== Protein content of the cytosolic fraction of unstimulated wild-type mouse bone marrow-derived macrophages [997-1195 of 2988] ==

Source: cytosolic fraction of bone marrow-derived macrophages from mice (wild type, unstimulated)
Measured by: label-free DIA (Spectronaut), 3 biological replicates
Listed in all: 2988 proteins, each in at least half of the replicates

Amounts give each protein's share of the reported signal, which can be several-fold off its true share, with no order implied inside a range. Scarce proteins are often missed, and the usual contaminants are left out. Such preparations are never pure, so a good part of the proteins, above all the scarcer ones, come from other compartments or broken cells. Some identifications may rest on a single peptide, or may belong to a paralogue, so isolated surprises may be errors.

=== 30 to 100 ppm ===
Alanyl-tRNA editing protein Aarsd1 (Aarsd1); ATP-binding cassette sub-family F member 1 (Abcf1); Arf-GAP with coiled-coil, ANK repeat and PH domain-containing protein 2 (Acap2); Long-chain-fatty-acid--CoA ligase 4 (Acsl4); Arf-GAP with dual PH domain-containing protein 2 (Adap2); Acireductone dioxygenase (Adi1); Adenylosuccinate lyase (Adsl); A-kinase anchor protein 8 (Akap8); RAC-alpha serine/threonine-protein kinase (Akt1); Apoptotic protease-activating factor 1 (Apaf1); Apoptosis inhibitor 5 (Api5); Methylthioribulose-1-phosphate dehydratase (Apip); DCC-interacting protein 13-alpha (Appl1); Rho GTPase-activating protein 25 (Arhgap25); Rho guanine nucleotide exchange factor 1 (Arhgef1); E3 ubiquitin-protein ligase ARIH1 (Arih1); ADP-ribosylation factor-like protein 1 (Arl1); Beta-arrestin-2 (Arrb2); Isoaspartyl peptidase/L-asparaginase (Asrgl1); BH3-interacting domain death agonist (Bid); Dual E2 ubiquitin-conjugating enzyme/E3 ubiquitin-protein ligase BIRC6 (Birc6); Carbonic anhydrase 13 (Ca13); Caspase-7 (Casp7); Chromobox protein homolog 3 (Cbx3).
Monocyte differentiation antigen CD14 (Cd14); CD44 antigen (Cd44); SLAM family member 5 (Cd84); Ubiquitin-conjugating enzyme E2 R1 (Cdc34); Coiled-coil-helix-coiled-coil-helix domain-containing protein 2 (Chchd2); Rab proteins geranylgeranyltransferase component A 1 (Chm); Charged multivesicular body protein 2a (Chmp2a); Methylosome subunit pICln (Clns1a); UMP-CMP kinase 2, mitochondrial (Cmpk2); Protein canopy homolog 2 (Cnpy2); Bifunctional coenzyme A synthase (Coasy); Conserved oligomeric Golgi complex subunit 6 (Cog6); COP9 signalosome complex subunit 2 (Cops2); Cytochrome c oxidase copper chaperone (Cox17); Serine/threonine-protein phosphatase CPPED1 (Cpped1); C-terminal-binding protein 1 (Ctbp1); Dynactin subunit 2 (Dctn2); ATP-dependent RNA helicase DDX19A (Ddx19a); DENN domain-containing protein 4C (Dennd4c); ATP-dependent RNA helicase DHX15 (Dhx15); ATP-dependent RNA helicase DHX58 (Dhx58); Dihydrolipoyllysine-residue acetyltransferase component of pyruvate dehydrogenase complex, mitochondrial (Dlat); Disks large-associated protein 4 (Dlgap4); 5-hydroxymethyl-dUMP N-hydrolase (Dnph1).
Developmentally-regulated GTP-binding protein 2 (Drg2); tRNA-dihydrouridine(20) synthase [NAD(P)+]-like (Dus2); Dynein light chain roadblock-type 1 (Dynlrb1); EH domain-containing protein 1 (Ehd1); Eukaryotic translation initiation factor 1A (Eif1a); Eukaryotic translation initiation factor 2 subunit 2 (Eif2s2); Eukaryotic translation initiation factor 2 subunit 3, Y-linked (Eif2s3y); Eukaryotic translation initiation factor 3 subunit D (Eif3d); Eukaryotic translation initiation factor 3 subunit F (Eif3f); Eukaryotic translation initiation factor 3 subunit K (Eif3k); EMILIN-2 (Emilin2); Endoplasmic reticulum aminopeptidase 1 (Erap1); RNA-binding protein EWS (Ewsr1); Fatty acid-binding protein, adipocyte (Fabp4); Fas apoptotic inhibitory molecule 1 (Faim); Protein FAM107B (Fam107b); FH1/FH2 domain-containing protein 1 (Fhod1); FYN-binding protein 1 (Fyb1); Glutamine--fructose-6-phosphate aminotransferase [isomerizing] 1 (Gfpt1); DNA replication complex GINS protein PSF1 (Gins1); DNA replication complex GINS protein SLD5 (Gins4); Ganglioside GM2 activator (Gm2a); Guanine nucleotide-binding protein G(i) subunit alpha-3 (Gnai3); Golgi reassembly-stacking protein 2 (Gorasp2).
Phospholipid hydroperoxide glutathione peroxidase GPX4 (Gpx4); Histone H1.2 (H1-2); Hydroxyacylglutathione hydrolase, mitochondrial (Hagh); Tyrosine-protein kinase HCK (Hck); High mobility group protein B3 (Hmgb3); Heterogeneous nuclear ribonucleoproteins A2/B1 (Hnrnpa2b1); Heterogeneous nuclear ribonucleoprotein A3 (Hnrnpa3); Hippocalcin-like protein 1 (Hpcal1); Inositol monophosphatase 2 (Impa2); Inositol polyphosphate 1-phosphatase (Inpp1); Integrin alpha-M (Itgam); Integrin beta-2 (Itgb2); Kinesin-like protein KIF1C (Kif1c); Kinesin light chain 2 (Klc2); Lysosome-associated membrane glycoprotein 2 (Lamp2); LanC-like protein 2 (Lancl2); Lymphocyte cytosolic protein 2 (Lcp2); Lysosomal acid lipase/cholesteryl ester hydrolase (Lipa); U6 snRNA-associated Sm-like protein LSm6 (Lsm6); U6 snRNA-associated Sm-like protein LSm7 (Lsm7); Microtubule-associated protein 1 light chain 3 beta (Map1lc3b); Microtubule-associated protein 1S (Map1s); Dual specificity mitogen-activated protein kinase kinase 2 (Map2k2); Dual specificity mitogen-activated protein kinase kinase 4 (Map2k4).
DNA replication licensing factor MCM3 (Mcm3); DNA replication licensing factor MCM4 (Mcm4); DNA replication licensing factor MCM7 (Mcm7); [F-actin]-monooxygenase MICAL1 (Mical1); MOB-like protein phocein (Mob4); Molybdenum cofactor sulfurase (Mocos); Macrophage mannose receptor 1 (Mrc1); Myeloid-derived growth factor (Mydgf); N-alpha-acetyltransferase 50 (Naa50); NHL repeat-containing protein 2 (Nhlrc2); GTPase NRas (Nras); Cytosolic 5'-nucleotidase 3A (Nt5c3a); 7-methylguanosine phosphate-specific 5'-nucleotidase (Nt5c3b); NEDD8 ultimate buster 1 (Nub1); Cytosolic Fe-S cluster assembly factor NUBP2 (Nubp2); Diphosphoinositol polyphosphate phosphohydrolase 1 (Nudt3); Opioid growth factor receptor (Ogfr); Peroxisomal N(1)-acetyl-spermine/spermidine oxidase (Paox); Purkinje cell protein 4-like protein 1 (Pcp4l1); 28 kDa heat- and acid-stable phosphoprotein (Pdap1); Phosducin-like protein 3 (Pdcl3); Retinal rod rhodopsin-sensitive cGMP 3',5'-cyclic phosphodiesterase subunit delta (Pde6d); [Pyruvate dehydrogenase [acetyl-transferring]]-phosphatase 1, mitochondrial (Pdp1); 5'-3' exonuclease PLD4 (Pld4).
Pleckstrin homology domain-containing family A member 2 (Plekha2); Pyridoxine-5'-phosphate oxidase (Pnpo); Peptidyl-prolyl cis-trans isomerase H (Ppih); Peptidyl-prolyl cis-trans isomerase-like 1 (Ppil1); Protein phosphatase 1A (Ppm1a); Phostensin (Ppp1r18); Protein phosphatase inhibitor 2 (Ppp1r2); Serine/threonine-protein phosphatase 2A 56 kDa regulatory subunit gamma isoform (Ppp2r5c); Calcineurin subunit B type 1 (Ppp3r1); Serine/threonine-protein phosphatase 4 regulatory subunit 1 (Ppp4r1); Serine/threonine-protein phosphatase 6 regulatory subunit 3 (Ppp6r3); Proteasome subunit beta type-9 (Psmb9); Proteasome inhibitor PI31 subunit (Psmf1); Proteasome assembly chaperone 2 (Psmg2); N-acetyltaurine hydrolase (Pter); Tyrosine-protein phosphatase non-receptor type 12 (Ptpn12); Receptor-type tyrosine-protein phosphatase C (Ptprc); Pseudouridylate synthase PUS7L (Pus7l); Periodic tryptophan protein 1 homolog (Pwp1); UPF0489 protein C5orf22 homolog (Q8BGC1); Ras-related protein Rab-24 (Rab24); Ras-related protein Rab-32 (Rab32); Ras-related protein Rab-5B (Rab5b); Rab GTPase-binding effector protein 2 (Rabep2).
Geranylgeranyl transferase type-2 subunit beta (Rabggtb); RNA-binding protein 3 (Rbm3); Replication protein A 32 kDa subunit (Rpa2); Small ribosomal subunit protein eS10 (Rps10); Small ribosomal subunit protein uS17 (Rps11); Small ribosomal subunit protein uS10 (Rps20); Small ribosomal subunit protein eS28 (Rps28); Small ribosomal subunit protein eS1 (Rps3a); Ras-related GTP-binding protein A (Rraga); Ras-related GTP-binding protein C (Rragc); RNA polymerase-associated protein RTF1 homolog (Rtf1); SAP domain-containing ribonucleoprotein (Sarnp); Selenocysteine lyase (Scly); Protein transport protein Sec31A (Sec31a); Methanethiol oxidase (Selenbp1); Serpin B8 (Serpinb8); Serine hydroxymethyltransferase, cytosolic (Shmt1); Tyrosine-protein phosphatase non-receptor type substrate 1 (Sirpa); Small nuclear ribonucleoprotein E (Snrpe); Sorting nexin-18 (Snx18); Sperm-associated antigen 7 (Spag7); C-Jun-amino-terminal kinase-interacting protein 4 (Spag9); RNA polymerase II subunit A C-terminal domain phosphatase SSU72 (Ssu72); StAR-related lipid transfer protein 4 (Stard4).
Serine/threonine-protein kinase 24 (Stk24); Syntaxin-4 (Stx4); Syntaxin-binding protein 2 (Stxbp2); Transforming acidic coiled-coil-containing protein 3 (Tacc3); TBC1 domain family member 13 (Tbc1d13); Fructose-2,6-bisphosphatase TIGAR (Tigar); TIP41-like protein (Tiprl); Triokinase/FMN cyclase (Tkfc); Tumor necrosis factor alpha-induced protein 8 (Tnfaip8); Transportin-2 (Tnpo2); Transportin-3 (Tnpo3); Tensin-3 (Tns3); Mitochondrial import receptor subunit TOM34 (Tomm34); Torsin-1A-interacting protein 2, isoform IFRG15 (Tor1aip2); Tumor necrosis factor receptor type 1-associated DEATH domain protein (Tradd); Trafficking protein particle complex subunit 3 (Trappc3); CCA tRNA nucleotidyltransferase 1, mitochondrial (Trnt1); Tumor susceptibility gene 101 protein (Tsg101); Tubulin beta-3 chain (Tubb3); Thymidylate synthase (Tyms); Ubiquitin-like modifier-activating enzyme 5 (Uba5); E3 ubiquitin-protein ligase UBR4 (Ubr4); Ubiquitin recognition factor in ER-associated degradation protein 1 (Ufd1); Protein unc-119 homolog A (Unc119).
Uroporphyrinogen decarboxylase (Urod); Ubiquitin carboxyl-terminal hydrolase 4 (Usp4); Vacuolar ATPase assembly protein VMA22 (Vma22); Vacuolar protein-sorting-associated protein 25 (Vps25); Exportin-5 (Xpo5); Synaptobrevin homolog YKT6 (Ykt6); Zinc finger protein ZPR1 (Zpr1).